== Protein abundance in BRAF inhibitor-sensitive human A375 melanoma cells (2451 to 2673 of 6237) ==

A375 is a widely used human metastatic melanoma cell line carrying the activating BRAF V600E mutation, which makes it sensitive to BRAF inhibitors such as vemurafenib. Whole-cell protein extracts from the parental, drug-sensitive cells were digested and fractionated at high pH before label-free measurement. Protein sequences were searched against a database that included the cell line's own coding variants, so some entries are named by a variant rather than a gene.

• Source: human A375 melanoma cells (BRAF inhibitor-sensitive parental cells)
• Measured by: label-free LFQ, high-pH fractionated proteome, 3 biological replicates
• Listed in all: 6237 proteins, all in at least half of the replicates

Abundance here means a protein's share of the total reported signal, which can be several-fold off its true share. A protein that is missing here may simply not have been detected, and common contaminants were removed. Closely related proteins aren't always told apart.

• Syntaxin-binding protein 1 (STXBP1) — 23 ppm
• Midasin (MDN1) — 23 ppm
• Pre-mRNA-processing factor 17 (CDC40) — 23 ppm
• ATP-dependent RNA helicase DHX8 (DHX8) — 23 ppm
• Translation machinery-associated protein 16 (TMA16) — 23 ppm
• Thioredoxin domain-containing protein 9 (TXNDC9) — 23 ppm
• CDKN2A-interacting protein (CDKN2AIP) — 23 ppm
• Ribosomal RNA processing protein 1 homolog B (RRP1B) — 23 ppm
• Ubiquitin-conjugating enzyme E2 variant 2 (UBE2V2) — 23 ppm
• Immunoglobulin-binding protein 1 (IGBP1) — 23 ppm
• VPS35 endosomal protein-sorting factor-like (VPS35L) — 23 ppm
• Probable E3 ubiquitin-protein ligase IRF2BPL (IRF2BPL) — 23 ppm
• Large ribosomal subunit protein uL24m (MRPL24) — 23 ppm
• Guanine nucleotide-binding protein subunit alpha-13 (GNA13) — 22 ppm
• Echinoderm microtubule-associated protein-like 4 (EML4) — 22 ppm
• Anaphase-promoting complex subunit 1 (ANAPC1) — 22 ppm
• Protein scribble homolog (SCRIB) — 22 ppm
• Large subunit GTPase 1 homolog (LSG1) — 22 ppm
• ENSP00000380531_p.L109F — 22 ppm
• MAP kinase-activated protein kinase 2 (MAPKAPK2) — 22 ppm
• Protein transport protein Sec61 subunit alpha isoform 1 (SEC61A1) — 22 ppm
• Deoxyribose-phosphate aldolase (DERA) — 22 ppm
• Guanine nucleotide-binding protein G(I)/G(S)/G(T) subunit beta-2 (GNB2) — 22 ppm
• NPC intracellular cholesterol transporter 2 (NPC2) — 22 ppm
• NADH dehydrogenase [ubiquinone] 1 alpha subcomplex subunit 2 (NDUFA2) — 22 ppm
• Reactive oxygen species modulator 1 (ROMO1) — 22 ppm
• Ubiquitin-conjugating enzyme E2 R2 (UBE2R2) — 22 ppm
• Fragile X messenger ribonucleoprotein 1 (FMR1) — 22 ppm
• RNA 2'-O-methyltransferase FBLL1 (FBLL1) — 22 ppm
• DNA-directed RNA polymerase II subunit RPB11-a (POLR2J/POLR2J3) — 22 ppm
• Metastasis-associated protein MTA1 (MTA1) — 22 ppm
• Gametocyte-specific factor 1 (GTSF1) — 22 ppm
• Cyclin-dependent kinase 2-associated protein 1 (CDK2AP1) — 22 ppm
• Long-chain-fatty-acid--CoA ligase 1 (ACSL1) — 22 ppm
• Guanine nucleotide-binding protein G(i) subunit alpha-3 (GNAI3) — 22 ppm
• Actin-related protein 2/3 complex subunit 5-like protein (ARPC5L) — 22 ppm
• Galectin-8 (LGALS8) — 22 ppm
• Damage-control phosphatase ARMT1 (ARMT1) — 22 ppm
• WASH complex subunit 5 (WASHC5) — 22 ppm
• Fos-related antigen 1 (FOSL1) — 22 ppm
• Ras-related protein Rab-18 (RAB18) — 22 ppm
• PCNA-associated factor (PCLAF) — 22 ppm
• SNARE-associated protein Snapin (SNAPIN) — 22 ppm
• Integrator complex subunit 1 (INTS1) — 22 ppm
• Long-chain-fatty-acid--CoA ligase 4 (ACSL4) — 22 ppm
• Serine/threonine-protein phosphatase 4 regulatory subunit 3A (PPP4R3A) — 22 ppm
• ENSP00000371419_p.S1459Y — 22 ppm
• Serine/threonine-protein kinase TBK1 (TBK1) — 22 ppm
• La-related protein 4B (LARP4B) — 22 ppm
• DNA-directed RNA polymerase I subunit RPA2 (POLR1B) — 22 ppm
• Metaxin-1 (MTX1) — 22 ppm
• Mortality factor 4-like protein 1 (MORF4L1) — 22 ppm
• Serine hydrolase RBBP9 (RBBP9) — 22 ppm
• Vacuolar protein sorting-associated protein 16 homolog (VPS16) — 22 ppm
• Matrix metalloproteinase-14 (MMP14) — 22 ppm
• V-type proton ATPase subunit E 1 (ATP6V1E1) — 22 ppm
• Transcription factor 20 (TCF20) — 22 ppm
• Sperm-associated antigen 7 (SPAG7) — 22 ppm
• Mannose-1-phosphate guanylyltransferase regulatory subunit alpha (GMPPA) — 22 ppm
• Malectin (MLEC) — 22 ppm
• Chaperone Ric-8A (RIC8A) — 22 ppm
• KIF-binding protein (KIFBP) — 22 ppm
• Golgin subfamily A member 2 (GOLGA2) — 22 ppm
• U1 small nuclear ribonucleoprotein C (SNRPC) — 22 ppm
• Inhibitor of nuclear factor kappa-B kinase subunit alpha (CHUK) — 22 ppm
• E3 ubiquitin-protein ligase RNF213 (RNF213) — 22 ppm
• E3 ubiquitin-protein ligase listerin (LTN1) — 22 ppm
• ENSP00000263801_p.D353E — 22 ppm
• Small ribosomal subunit protein bS16m (MRPS16) — 21 ppm
• Protein KRI1 homolog (KRI1) — 21 ppm
• Interferon-induced protein with tetratricopeptide repeats 5 (IFIT5) — 21 ppm
• Endophilin-B1 (SH3GLB1) — 21 ppm
• Pseudouridylate synthase RPUSD2 (RPUSD2) — 21 ppm
• Focadhesin (FOCAD) — 21 ppm
• Programmed cell death protein 4 (PDCD4) — 21 ppm
• Ubiquitin-conjugating enzyme E2 Z (UBE2Z) — 21 ppm
• Low-density lipoprotein receptor (LDLR) — 21 ppm
• Transducin-like enhancer protein 3 (TLE3) — 21 ppm
• Signal peptidase complex catalytic subunit SEC11A (SEC11A) — 21 ppm
• ATP-dependent RNA helicase DDX24 (DDX24) — 21 ppm
• Mitochondrial import inner membrane translocase subunit Tim8 B (TIMM8B) — 21 ppm
• Immunity-related GTPase family Q protein (IRGQ) — 21 ppm
• Proteasome maturation protein (POMP) — 21 ppm
• SURP and G-patch domain-containing protein 1 (SUGP1) — 21 ppm
• Probable ATP-dependent RNA helicase DDX49 (DDX49) — 21 ppm
• Mothers against decapentaplegic homolog 3 (SMAD3) — 21 ppm
• Protein LTV1 homolog (LTV1) — 21 ppm
• Deoxycytidine kinase (DCK) — 21 ppm
• Serine/threonine-protein kinase WNK1 (WNK1) — 21 ppm
• Mitogen-activated protein kinase 3 (MAPK3) — 21 ppm
• GA-binding protein alpha chain (GABPA) — 21 ppm
• DNA dC->dU-editing enzyme APOBEC-3B (APOBEC3B) — 21 ppm
• NADH dehydrogenase [ubiquinone] 1 alpha subcomplex subunit 5 (NDUFA5) — 21 ppm
• Transmembrane emp24 domain-containing protein 9 (TMED9) — 21 ppm
• PITH domain-containing protein 1 (PITHD1) — 21 ppm
• AT-rich interactive domain-containing protein 2 (ARID2) — 21 ppm
• Exocyst complex component 2 (EXOC2) — 21 ppm
• N-acetylglucosamine-6-sulfatase (GNS) — 21 ppm
• BAR/IMD domain-containing adapter protein 2 (BAIAP2) — 21 ppm
• Torsin-1A-interacting protein 2 (TOR1AIP2) — 21 ppm
• Coiled-coil and C2 domain-containing protein 1A (CC2D1A) — 21 ppm
• Armadillo repeat-containing protein 1 (ARMC1) — 21 ppm
• Large ribosomal subunit protein bL21m (MRPL21) — 21 ppm
• Very-long-chain 3-oxoacyl-CoA reductase (HSD17B12) — 21 ppm
• Serine/threonine-protein phosphatase 6 regulatory ankyrin repeat subunit C (ANKRD52) — 21 ppm
• CAAX prenyl protease 1 homolog (ZMPSTE24) — 21 ppm
• Glycolipid transfer protein (GLTP) — 21 ppm
• Polycomb protein SUZ12 (SUZ12) — 21 ppm
• SHC SH2 domain-binding protein 1 (SHCBP1) — 21 ppm
• Cysteine desulfurase (NFS1) — 21 ppm
• CCA tRNA nucleotidyltransferase 1, mitochondrial (TRNT1) — 21 ppm
• Alpha-globin transcription factor CP2 (TFCP2) — 21 ppm
• Zinc-regulated GTPase metalloprotein activator 1A (ZNG1A/ZNG1C) — 21 ppm
• Ubiquitin-like protein 7 (UBL7) — 21 ppm
• Protein transport protein Sec61 subunit beta (SEC61B) — 21 ppm
• Choline-phosphate cytidylyltransferase A (PCYT1A) — 21 ppm
• Xylulose kinase (XYLB) — 21 ppm
• NmrA-like family domain-containing protein 1 (NMRAL1) — 21 ppm
• Hydroxyacylglutathione hydrolase, mitochondrial (HAGH) — 21 ppm
• Conserved oligomeric Golgi complex subunit 7 (COG7) — 21 ppm
• Phosphorylated adapter RNA export protein (PHAX) — 20 ppm
• U6 snRNA-associated Sm-like protein LSm8 (LSM8) — 20 ppm
• Aldehyde dehydrogenase, mitochondrial (ALDH2) — 20 ppm
• Estradiol 17-beta-dehydrogenase 11 (HSD17B11) — 20 ppm
• Probable tRNA(His) guanylyltransferase (THG1L) — 20 ppm
• Enoyl-CoA delta isomerase 2 (ECI2) — 20 ppm
• Pseudouridylate synthase 1 homolog (PUS1) — 20 ppm
• Mediator of RNA polymerase II transcription subunit 31 (MED31) — 20 ppm
• Tripeptidyl-peptidase 1 (TPP1) — 20 ppm
• Adhesion G protein-coupled receptor E5 (ADGRE5) — 20 ppm
• Vacuolar protein sorting-associated protein 33A (VPS33A) — 20 ppm
• Large ribosomal subunit protein mL62 (MRPL58) — 20 ppm
• Ribosome production factor 1 (RPF1) — 20 ppm
• NADH dehydrogenase [ubiquinone] 1 alpha subcomplex subunit 7 (NDUFA7) — 20 ppm
• Short coiled-coil protein (SCOC) — 20 ppm, detected in 2 of 3
• E3 ubiquitin-protein ligase NEDD4 (NEDD4) — 20 ppm
• Mitochondrial import receptor subunit TOM20 homolog (TOMM20) — 20 ppm
• Cyclin-dependent kinase 9 (CDK9) — 20 ppm
• NADH dehydrogenase [ubiquinone] 1 alpha subcomplex assembly factor 2 (NDUFAF2) — 20 ppm
• Inositol 1,4,5-trisphosphate-gated calcium channel ITPR3 (ITPR3) — 20 ppm
• Tax1-binding protein 3 (TAX1BP3) — 20 ppm
• Geranylgeranyl transferase type-2 subunit alpha (RABGGTA) — 20 ppm
• Protein Niban 1 (NIBAN1) — 20 ppm
• 5'-nucleotidase domain-containing protein 1 (NT5DC1) — 20 ppm
• Large ribosomal subunit protein uL29m (MRPL47) — 20 ppm
• PHD finger protein 6 (PHF6) — 20 ppm
• OTU domain-containing protein 4 (OTUD4) — 20 ppm
• Cytosolic 5'-nucleotidase 3A (NT5C3A) — 20 ppm
• DNA replication complex GINS protein SLD5 (GINS4) — 20 ppm
• 5'-AMP-activated protein kinase subunit beta-1 (PRKAB1) — 20 ppm
• Ubiquitin-like modifier-activating enzyme ATG7 (ATG7) — 20 ppm
• DnaJ homolog subfamily C member 17 (DNAJC17) — 20 ppm
• Complex I assembly factor ACAD9, mitochondrial (ACAD9) — 20 ppm
• THO complex subunit 3 (THOC3) — 20 ppm
• COP9 signalosome complex subunit 7b (COPS7B) — 20 ppm
• Nuclear valosin-containing protein-like (NVL) — 20 ppm
• HAUS augmin-like complex subunit 6 (HAUS6) — 20 ppm
• Large ribosomal subunit protein mL43 (MRPL43) — 20 ppm
• Transgelin-3 (TAGLN3) — 20 ppm
• Transcription factor A, mitochondrial (TFAM) — 20 ppm
• N-alpha-acetyltransferase 35, NatC auxiliary subunit (NAA35) — 20 ppm
• COP9 signalosome complex subunit 7a (COPS7A) — 20 ppm
• Phosphatidylinositol 4-kinase beta (PI4KB) — 20 ppm
• Dolichyl-diphosphooligosaccharide--protein glycosyltransferase subunit STT3A (STT3A) — 20 ppm
• E3 ubiquitin-protein ligase TRIM33 (TRIM33) — 20 ppm
• Serine/threonine-protein phosphatase 6 catalytic subunit (PPP6C) — 20 ppm
• LRG_535p1_p.V312M — 20 ppm
• Synaptophysin-like protein 1 (SYPL1) — 20 ppm
• Survival of motor neuron-related-splicing factor 30 (SMNDC1) — 20 ppm
• Ubiquitin carboxyl-terminal hydrolase 4 (USP4) — 20 ppm
• Protein FAM98A (FAM98A) — 20 ppm
• AP2-associated protein kinase 1 (AAK1) — 20 ppm
• DNA polymerase alpha subunit B (POLA2) — 20 ppm
• Hydroxymethylglutaryl-CoA synthase, cytoplasmic (HMGCS1) — 20 ppm
• Peptidyl-prolyl cis-trans isomerase FKBP9 (FKBP9) — 19 ppm
• Protein FAM162A (FAM162A) — 19 ppm
• Signal peptidase complex subunit 2 (SPCS2) — 19 ppm
• Nucleus accumbens-associated protein 1 (NACC1) — 19 ppm
• RNA polymerase II subunit A C-terminal domain phosphatase SSU72 (SSU72) — 19 ppm
• eIF-2-alpha kinase GCN2 (EIF2AK4) — 19 ppm
• Ragulator complex protein LAMTOR1 (LAMTOR1) — 19 ppm
• La-related protein 7 (LARP7) — 19 ppm
• Protein kinase C and casein kinase substrate in neurons protein 3 (PACSIN3) — 19 ppm
• Small ribosomal subunit protein mS31 (MRPS31) — 19 ppm
• ENSP00000253692_p.I696V — 19 ppm
• Protein virilizer homolog (VIRMA) — 19 ppm
• Oxysterol-binding protein-related protein 3 (OSBPL3) — 19 ppm
• MICAL-like protein 1 (MICALL1) — 19 ppm
• BRISC complex subunit Abraxas 2 (ABRAXAS2) — 19 ppm
• CD166 antigen (ALCAM) — 19 ppm
• Ragulator complex protein LAMTOR3 (LAMTOR3) — 19 ppm
• Sodium channel modifier 1 (SCNM1) — 19 ppm
• Interleukin-13 receptor subunit alpha-2 (IL13RA2) — 19 ppm
• NADH dehydrogenase [ubiquinone] 1 alpha subcomplex subunit 3 (NDUFA3) — 19 ppm
• Septin-8 (SEPT8) — 19 ppm
• N-myc-interactor (NMI) — 19 ppm
• 2-hydroxyacyl-CoA lyase 2 (ILVBL) — 19 ppm
• Sister chromatid cohesion protein PDS5 homolog B (PDS5B) — 19 ppm
• Mediator of RNA polymerase II transcription subunit 1 (MED1) — 19 ppm
• Sulfhydryl oxidase 2 (QSOX2) — 19 ppm
• PHD finger-like domain-containing protein 5A (PHF5A) — 19 ppm
• Cofilin-2 (CFL2) — 19 ppm
• Kanadaptin (SLC4A1AP) — 19 ppm
• Desmoglein-2 (DSG2) — 19 ppm
• Remodeling and spacing factor 1 (RSF1) — 19 ppm
• Torsin-1B (TOR1B) — 19 ppm
• Unconventional myosin-IXb (MYO9B) — 19 ppm
• HLA class I histocompatibility antigen, B alpha chain (HLA-B) — 19 ppm
• Stromal cell-derived factor 2-like protein 1 (SDF2L1) — 19 ppm
• Ragulator complex protein LAMTOR5 (LAMTOR5) — 19 ppm
• 1-phosphatidylinositol 4,5-bisphosphate phosphodiesterase beta-3 (PLCB3) — 19 ppm
• Proteasome assembly chaperone 3 (PSMG3) — 19 ppm
• Caspase-2 (CASP2) — 19 ppm
• E3 ubiquitin-protein ligase HERC2 (HERC2) — 19 ppm
• Transcription factor JunB (JUNB) — 19 ppm
• Protein S100-A1 (S100A1) — 19 ppm
• Protein farnesyltransferase/geranylgeranyltransferase type-1 subunit alpha (FNTA) — 19 ppm
• Exosome complex component MTR3 (EXOSC6) — 19 ppm
• Large ribosomal subunit protein bL28m (MRPL28) — 19 ppm
• Coiled-coil domain-containing protein 25 (CCDC25) — 19 ppm
• Glutathione S-transferase LANCL1 (LANCL1) — 19 ppm
• Protein disulfide-isomerase TMX3 (TMX3) — 19 ppm
• Flotillin-2 (FLOT2) — 19 ppm